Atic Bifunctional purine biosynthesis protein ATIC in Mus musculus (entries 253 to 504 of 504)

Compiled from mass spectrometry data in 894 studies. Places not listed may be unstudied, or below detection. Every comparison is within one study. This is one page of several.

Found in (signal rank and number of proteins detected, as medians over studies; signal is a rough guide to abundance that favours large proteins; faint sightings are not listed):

intestinal juice; #220 of 360 (1 study)
suprachiasmatic nucleus; #440 of 1500 (1 study)
submandibular gland; #710 of 3900 (1 study)
liver; #780 of 4600 (92 studies, middle half 640 to 1000)
pulmonary artery smooth muscle cells; #540 of 2200 (1 study)
striatum; #840 of 4900 (10 studies, middle half 680 to 1100)
tibialis anterior muscle; #530 of 1900 (4 studies, 490 to 810)
trachea; #430 of 1300 (1 study)
blood plasma; #460 of 1400 (3 studies, 420 to 530)
brain; #840 of 4700 (46 studies, middle half 690 to 990)
mammary xenograft tumor (Homo sapiens with Mus musculus); #1100 of 8100 (1 study)
monocytic MDSCs; #530 of 1900 (1 study)
cortico-hippocampal neurons; #760 of 3800 (1 study)
soleus muscle; #740 of 3500 (8 studies, middle half 630 to 810)
cortical neurons; #890 of 4900 (9 studies, middle half 710 to 1100)
dorsal root ganglion; #1100 of 7900 (3 studies, 760 to 1400)
oocytes; #770 of 3600 (4 studies, 340 to 1300)
cardiomyocytes; #550 of 1800 (3 studies, 470 to 930)
cerebral cortex; #870 of 4500 (15 studies, middle half 700 to 1100)
hippocampus; #850 of 4200 (44 studies, middle half 680 to 1000)
hepatocytes; #820 of 3900 (5 studies, 320 to 2600)
aortic root; #650 of 2400 (1 study)
cortex; #850 of 4200 (3 studies, 810 to 940)
KP-1 cells; #790 of 3600 (1 study)
8-cell embryo; #570 of 1900 (4 studies, 420 to 760)
saliva; #690 of 2700 (1 study)
abscess interface (Mus musculus with Staphylococcus aureus); #620 of 2200 (1 study)
Hoxb8-derived neutrophils; #840 of 3900 (1 study)
kidney (Mus musculus with Mouse kidney parvovirus); #610 of 2100 (1 study)
neural retina; #1100 of 6200 (2 studies, 940 to 1200)
small mesenteric artery; #450 of 1100 (1 study)
orthotopic ovarian tumor; #420 of 930 (1 study)
heart; #840 of 3700 (34 studies, middle half 610 to 1100)
brown adipose tissue; #910 of 4300 (11 studies, middle half 710 to 1000)
corpus callosum; #1000 of 5100 (2 studies, 800 to 1200)
kidney glomerulus; #1300 of 8800 (1 study)
ileum (Mus musculus with Schistosoma mansoni); #470 of 1100 (1 study)
full-grown oocytes; #820 of 3200 (2 studies, 720 to 920)
retina; #970 of 4400 (13 studies, middle half 740 to 1500)
heart left ventricle; #780 of 2900 (7 studies, 400 to 910)
late 2-cell embryo; #1100 of 5200 (2 studies, 1000 to 1100)
hippocampal neurons; #1200 of 7300 (2 studies, 1200 to 1300)
spinal cord; #840 of 3300 (5 studies, 530 to 1200)
aortic arch; #650 of 1900 (2 studies, 310 to 990)
oocytes and preimplantation embryos; #760 of 2600 (1 study)
liver sinusoidal endothelial cells; #1200 of 6500 (1 study)
kidney; #1100 of 5100 (25 studies, middle half 940 to 1400)
liver endothelial cells; #960 of 4100 (1 study)
MC3T3 cells; #330 of 480 (1 study)
kidney abscess (Mus musculus with Staphylococcus aureus); #690 of 2100 (1 study)
skin; #780 of 2600 (4 studies, 390 to 890)
nucleus accumbens; #660 of 1900 (3 studies, 540 to 710)
germinal vesicle oocytes; #930 of 3800 (2 studies, 780 to 1100)
glomerulus; #1100 of 5100 (4 studies, 690 to 1200)
brainstem; #1100 of 5000 (2 studies, 1000 to 1200)
flexor digitorum brevis muscle; #650 of 1700 (1 study)
ascites; #620 of 1500 (2 studies, 540 to 700)
cortical GFP-negative cells; #1000 of 3900 (2 studies, 980 to 1100)
frontal cortex; #1200 of 5400 (2 studies, 1100 to 1300)
cornea; #520 of 1000 (2 studies, 500 to 540)
intestinal dendritic cells; #400 of 580 (1 study)
tendon; #920 of 3000 (2 studies, 810 to 1000)
middle cerebral artery; #550 of 1100 (1 study)
4-cell embryo; #700 of 1700 (4 studies, 380 to 950)
glomerular endothelial cells; #1100 of 4000 (1 study)
medial prefrontal cortex; #830 of 2400 (1 study)
2-cell embryo; #730 of 1800 (2 studies, 670 to 790)
medial forebrain bundle; #660 of 1500 (1 study)
dentate gyrus; #1100 of 3800 (2 studies, 860 to 1300)
cerebellum; #1000 of 3600 (11 studies, middle half 920 to 1200)
ventral mesencephalon; #670 of 1500 (1 study)
colon epithelium (Mus musculus with Citrobacter rodentium); #1400 of 6300 (1 study)
superior mesenteric artery; #870 of 2400 (1 study)
MII oocytes; #1300 of 5200 (3 studies, 900 to 1300)
late 1-cell embryo; #1300 of 5200 (2 studies, 1200 to 1400)
type II pneumocytes; #730 of 1600 (1 study)
MIN6 cells; #1400 of 5600 (2 studies, 590 to 2200)
blood serum; #570 of 950 (2 studies, 560 to 580)
renal proximal tubule cells; #860 of 2000 (1 study)
primary hepatocytes; #1300 of 4900 (2 studies, 870 to 1800)
forebrain excitatory neurons; #1300 of 4700 (1 study)
prostate; #1100 of 3100 (2 studies, 1100 to 1200)
brain endothelial cells; #1500 of 4900 (4 studies, 1100 to 1700)
1-cell embryo; #940 of 2000 (2 studies, 880 to 1000)
sperm; #1400 of 4600 (2 studies, 1200 to 1700)
kidney tubules; #1700 of 6100 (2 studies)
mesangial cells; #1300 of 3500 (1 study)
hippocampal slice culture; #920 of 1800 (1 study)
caudate putamen; #840 of 1500 (1 study)
skeletal muscle fibers; #960 of 1700 (2 studies, 790 to 1100)
cultured hippocampal neurons; #1600 of 4400 (1 study)
motor cortex; #1100 of 2100 (1 study)
mixed forebrain culture; #1400 of 3300 (1 study)
liver-recruited macrophages; #1600 of 4600 (1 study)
pancreatic ductal adenocarcinoma xenograft (Homo sapiens with Mus musculus); #1300 of 2800 (1 study)
Purkinje cells; #1300 of 2600 (1 study)
cerebrospinal fluid; #1100 of 1900 (3 studies, 940 to 1300)
cecal contents (microbial community with Mus musculus); #1100 of 1800 (1 study)
kidney cortex; #1100 of 1800 (1 study)
cerebral microvessels; #1300 of 2300 (1 study)
dentate gyrus granule cell layer; #1800 of 3700 (1 study)
hippocampal graft (Homo sapiens with Mus musculus); #2800 of 7600 (1 study)
hippocampal CA pyramidal cell layer; #2100 of 3800 (1 study)
gastric epithelial cells; #2400 of 4400 (1 study)

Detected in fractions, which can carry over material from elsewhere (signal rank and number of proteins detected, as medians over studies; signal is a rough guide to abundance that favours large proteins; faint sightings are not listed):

mesothelial cells, cytosol; #77 of 4200 (1 study)
embryonic fibroblasts, cytoplasm; #70 of 2000 (1 study)
small intestine, extracellular vesicles; #57 of 900 (1 study)
4T1 cells, extracellular vesicles; #69 of 1100 (1 study)
embryonic stem cells, cytosol; #130 of 3300 (1 study)
bone marrow, cytoplasm; #210 of 7300 (1 study)
MH-S cells, extracellular vesicles; #210 of 4300 (1 study)
TKE2 cells, extracellular vesicles; #110 of 1200 (1 study)
RAW264.7 osteoclast-like cells, extracellular vesicles; #87 of 610 (1 study)
hepatic stellate cells, cytosol; #200 of 3100 (1 study)
primary myoblasts, cytoplasm; #220 of 3800 (1 study)
MC38 cells, culture medium; #160 of 1800 (1 study)
iKras PDAC cells, OOPS organic phase; #200 of 2600 (1 study)
C2C12 cells, cytoplasm; #330 of 6900 (1 study)
T-cell blasts, T-cell immunological synaptosomes; #240 of 3300 (1 study)
skeletal muscle, cytosol; #160 of 1500 (1 study)
bone marrow-derived macrophages, culture medium; #150 of 1200 (1 study)
bone marrow c-Kit+ cells, culture medium; #140 of 1000 (1 study)
Melan-A cells, extracellular vesicles; #130 of 830 (1 study)
67NR cells, extracellular vesicles; #100 of 510 (1 study)
stem cells, chromatin; #300 of 4300 (1 study)
small intestinal epithelial cells, cytosol; #320 of 4900 (1 study)
gastrocnemius muscle, soluble fraction; #310 of 4300 (1 study)
E0771 LM2 cells, plasma membrane; #270 of 3300 (1 study)
SCLC cells, extracellular vesicles; #240 of 2300 (1 study)
9091 pancreatic cancer cells, culture medium; #260 of 2700 (1 study)
cancer-associated fibroblasts, culture medium; #300 of 3400 (1 study)
dermal microvascular endothelial cells, extracellular vesicles; #300 of 3300 (1 study)
pancreatic cancer cells, culture medium; #280 of 2800 (1 study)
pancreas, soluble fraction; #340 of 4000 (1 study)
fibroblasts, culture medium; #240 of 1900 (2 studies, 170 to 320)
cultured cancer cell lines, extracellular vesicles; #210 of 1400 (1 study)
8661 pancreatic cancer cells, culture medium; #290 of 2600 (1 study)
embryonic fibroblasts, membranes; #380 of 3700 (1 study)
astrocytes, culture medium; #370 of 3400 (1 study)
liver, extracellular vesicles; #240 of 1400 (1 study)
brain endothelial cells, extracellular vesicles; #450 of 4900 (1 study)
liver, post-nuclear supernatant; #410 of 3800 (1 study)
Neuro-2a cells, soluble fraction; #240 of 1300 (1 study)
C2C12 cells, extracellular vesicles; #160 of 540 (1 study)
Tm1 cells, culture medium; #240 of 940 (1 study)
hepatocytes, culture medium; #290 of 1400 (1 study)
cytotoxic T cells, culture medium; #250 of 1000 (1 study)
lung, nuclear extract; #670 of 7400 (1 study)
liver, cytoplasm; #660 of 6600 (1 study)
cytotoxic T cells, extracellular vesicles; #270 of 1100 (2 studies, 110 to 420)
brain endothelial cells, culture medium; #370 of 2000 (1 study)
B16-F1 cells, extracellular vesicles; #320 of 1500 (1 study)
heart left ventricle, soluble fraction; #520 of 3800 (1 study)
pancreas, extracellular matrix-enriched fraction; #300 of 1200 (1 study)
T-cell blasts, exosomes; #480 of 3100 (1 study)
Melan-a cells, culture medium; #250 of 850 (1 study)
MIN6 cells, culture medium; #290 of 1100 (1 study)
lung, extracellular vesicles; #530 of 3600 (1 study)
skeletal muscle, soluble fraction; #490 of 3100 (1 study)
bone marrow neutrophils, neutrophil extracellular traps; #610 of 4600 (1 study)
B16-F1R2 cells, extracellular vesicles; #350 of 1500 (1 study)
hippocampus, cytosol; #800 of 7800 (1 study)
testis, 80S ribosomes; #340 of 1400 (1 study)
heart, membranes; #680 of 4900 (1 study)
embryonic fibroblasts, culture medium; #490 of 2300 (2 studies, 270 to 710)
C2C12 myotubes, culture medium; #360 of 1200 (1 study)
cerebral cortex, cytosol; #960 of 8200 (1 study)
liver, nuclear extract; #860 of 6500 (1 study)
reprogrammed hepatocytes, culture medium; #440 of 1700 (1 study)
cortical neuron neurites, neurites; #730 of 4500 (1 study)
B16-F10 cells, extracellular vesicles; #430 of 1500 (1 study)
bone marrow, membranes; #1000 of 8500 (1 study)
bone marrow neutrophils, neutrophil extracellular traps (Mus musculus with SFTS virus); #770 of 4200 (1 study)
epiblast stem cells, chromatin; #760 of 4000 (1 study)
embryonic stem cells, nucleus; #900 of 5400 (2 studies, 190 to 1600)
mesothelial cells, membranes; #970 of 6000 (1 study)
cerebral cortex, synaptoneurosomes; #1200 of 8600 (1 study)
heart, mitochondria; #720 of 3000 (1 study)
cortical neurons, membranes; #610 of 2100 (1 study)
iKras PDAC cells, RNA-bound proteins (OOPS interface); #730 of 2600 (1 study)
frontal cortex, synaptosomes; #790 of 3000 (1 study)
retina photoreceptor segments, photoreceptor segments; #800 of 3000 (1 study)
brain, synaptoneurosomes; #950 of 4300 (1 study)
embryonic stem cells, chromatin; #1100 of 5700 (2 studies, 920 to 1400)
retina outer nuclear layer, outer nuclear layer; #870 of 3200 (1 study)
cortical neuron soma, soma; #1200 of 5800 (1 study)
cerebral cortex, synaptosomes; #1400 of 6400 (2 studies, 1300 to 1400)
spinal cord, insoluble fraction; #1100 of 3800 (1 study)
brain microvessels, microvascular fragments; #1700 of 9100 (1 study)
hippocampus, synaptosomes; #1300 of 5000 (3 studies, 1200 to 1600)
gonadal white adipocytes, culture medium; #1600 of 6900 (1 study)
early differentiated embryonic stem cells, chromatin; #1200 of 4200 (1 study)
kidney, nuclear extract; #1700 of 7200 (1 study)
pluripotent stem cells, chromatin; #1500 of 5600 (1 study)
striatum, synaptosomes; #2200 of 7800 (1 study)

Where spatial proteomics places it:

cytosol; E14TG2a cells, RAW264.7 cells

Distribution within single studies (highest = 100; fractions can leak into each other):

blastocyst 100, morula 70, 8-cell embryo 34, 4-cell embryo 29, down to metaphase II oocytes 8
podocytes 100, glomerular endothelial cells 55, mesangial cells 37
spleen 100, thymus 83, lung 37, kidney 4
morula 100, blastocyst 88, 8-cell embryo 75, 4-cell embryo 60, down to MII oocytes 41
BV-2 cells 100, cultured microglia 36, microglia 22
bone marrow 100, large intestine 89, skeletal muscle 88, spleen 81, down to kidney 32
sciatic nerve 100, paw skin 63, dorsal root ganglion 55, dorsal spinal cord 44
fractions of neural stem cells: cytosol 100, whole 47, nucleus 6

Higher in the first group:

blastocysts from C57BL/6J female x PWK/PhJ male mice, cultured in vitro from 8-cell embryos vs full-grown oocytes of C57BL/6J female mice; blastocyst vs full-grown oocyte: 3× (n=2)
blood plasma of C57BL/6 (Black) mice; 5 days after Trypanosoma brucei brucei infection vs before infection, in control Black mice: 2.6× (n=4)
blood plasma of haptoglobin-knockout mice; 5 days after Trypanosoma brucei brucei infection vs before infection, in haptoglobin-knockout mice: 2.2× (n=4)
mouse embryonic fibroblasts and early iPSC colonies during reprogramming with Yamanaka factors; day 3 vs day 0 of reprogramming, wild-type: 2.3× (n=3)
mouse embryonic fibroblasts and early iPSC colonies during reprogramming with Yamanaka factors; day 3 vs day 0 of reprogramming, CYLD-deficient: 2.8× (n=3)
conditioned Opti-MEM medium (secretome) of doxycycline-induced Cas9 mouse embryonic fibroblasts; Dmxl1 and Dmxl2 double knockout vs control sgRNA: 1.6× (n=5)
kidney of adult mice; unilateral ureteral obstruction vs sham operation: 3.3× (n=5)
liver of LAP-tTA/tetO-MYC mice; MYC-driven hepatocellular carcinoma (MYC on) vs normal liver (MYC off): 2.6× (n=9)
cytoplasmic fraction of livers from 3-month-old C57BL/6 mice; hepatocyte-specific Atg7 knockout vs control: 2×
cytoplasmic fraction of livers from 3-month-old C57BL/6 mice; hepatocyte Atg7 knockout with p62 S351A vs control: 1.6×
primary hepatocytes isolated from liver of adult male C57BL/6NTac mice and 2D-cultured vs liver of adult male C57BL/6NTac mice; 24 h 2D culture of primary hepatocytes vs whole liver: 2.5× (n=8)
serum-free conditioned medium of mouse RAW264.7 macrophage cells; DMXAA (4 h) vs DMSO: 1.5× (n=3)
retinas of young adult C57BL/6J mice raised in the dark until P28 then in cyclic light; rd10 retinal degeneration vs wild type: 1.6× (n=6)
back skin of mice; old vs young: 1.4× (n=4)
tears of adult female mice; corneal abrasion (18 h) vs basal, in Pax6+/+ mice: 1.8× (n=5)
tears of adult male mice; corneal abrasion (18 h) vs basal, in Pax6+/+ mice: 1.9× (n=5)

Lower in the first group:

membrane fraction of bone marrow cells from INR leukemic mice co-cultured with bone marrow endothelial cells; Compound 27 Elovl1 inhibitor (7 days) vs vehicle: 1.5× (n=3)
decellularized extracellular matrix of colon from mice; DSS colitis day 10 vs healthy: 3.9× (n=5)
EpCAM+ colonic epithelial cells sorted from distal colon of C57BL/6 mice; CRM12 C. rodentium-attached cells (6 dpi) vs uninfected: 1.4× (n=3)
mouse embryonic fibroblasts and early iPSC colonies during reprogramming with Yamanaka factors; CYLD-deficient vs wild-type, day 3 of reprogramming: 2× (n=3)
mouse embryonic fibroblasts and early iPSC colonies during reprogramming with Yamanaka factors; CYLD-deficient vs wild-type, day 4 of reprogramming: 1.9× (n=3)
chromatin purified by SPACE from 46C mouse embryonic stem cells; 2i + LIF medium vs serum + LIF medium: 1.6× (n=2)
gastrocnemius muscle of adult male mice; COX10 knockout vs wild type: 1.6× (n=3)
neutrophils differentiated from mouse Hoxb8 cells for 4 days vs mouse Hoxb8 cell-derived progenitors, before differentiation; day 4 neutrophils vs day 0 progenitors, control cells: 2.5× (n=3)
inguinal white adipose tissue of adult male C57BL/6J mice; high-fat diet-induced obesity vs chow-fed control: 2.2× (n=5)
cytoplasmic fraction of livers from 3-month-old C57BL/6 mice; p62 T352A knock-in vs p62 wild type, both with hepatocyte Atg7 knockout: 1.6×
quiescent primary lung fibroblasts from mice, grown to confluence in culture; 32 °C vs 37 °C, both in 350 mOsm/l medium: 1.3× (n=2)
oocytes isolated from mouse ovaries; postnatal day 5 vs day 2: 1.8× (n=6)
primary myoblasts isolated from mouse gastrocnemius muscle and expanded in culture; ERK inhibitor (24 h) vs DMSO: 2× (n=3)

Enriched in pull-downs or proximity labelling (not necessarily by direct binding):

anti-BMAL1, anti-CLOCK and control IgG chromatin pull-downs from crosslinked nuclear extracts of lung of adult C57BL/6N mice; BMAL1 pull-down vs control IgG: quantified only in Lung BMAL1 (n=4)
sciatic nerve axoplasm of mice, pulled down with biotinylated RNA; B2 SINE 5' fragment RNA pull-down vs biotin-only pull-down: 3.2× (n=3)
sciatic nerve axoplasm of mice, pulled down with biotinylated RNA; B2 SINE 3' fragment RNA pull-down vs biotin-only pull-down: 2.5× (n=3)

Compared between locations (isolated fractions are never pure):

extracellular vesicles from mouse 4T1 breast cancer cells; MoVes vs large EVs: 1.8× lower (n=3)
Mus musculus; brain capillary fraction vs whole brain lysate: 4.1× lower (n=4)
Mus musculus; isolated brain endothelial cells vs full brain tissue: 1.8× lower (n=4)
Mus musculus synaptic membranes; cerebellum vs hippocampus, males: 1.7× lower (n=4)
Mus musculus; GFP-positive interneurons vs GFP-negative cells, both sham: 1.7× lower (n=6)
Mus musculus nuclear extract; kidney vs liver, ZT4: 2.6× lower (n=3)
Mus musculus nuclear extract; kidney vs liver, ZT7: 1.6× lower (n=3)
Mus musculus; liver vs brain: 1.5× higher (n=2)
Mus musculus; lung vs kidney: 8.9× higher (n=3)
Mus musculus nuclear extract; lung vs liver, ZT7: 1.6× higher (n=3)
mouse neural stem cells; nucleus vs whole cell input: 8.6× lower (n=4)
mouse neural stem cells; nucleus vs cytosol: 18× lower (n=4)
Mus musculus; podocytes vs endothelial cells: 1.8× higher (n=5)
Mus musculus; epithelial cell-enriched fraction vs whole jejunum tissue: 1.6× lower (n=9)
Mus musculus T-cell blasts; exosomes vs parental cell lysate: 1.8× lower (n=3)

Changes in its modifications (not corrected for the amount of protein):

Y290 phosphotyrosine (Q9CWJ9): mouse NMuMG mammary epithelial cells stably expressing the indicated construct; Fgfr2 lacking exon 18 vs full-length Fgfr2: 2× lower (n=3)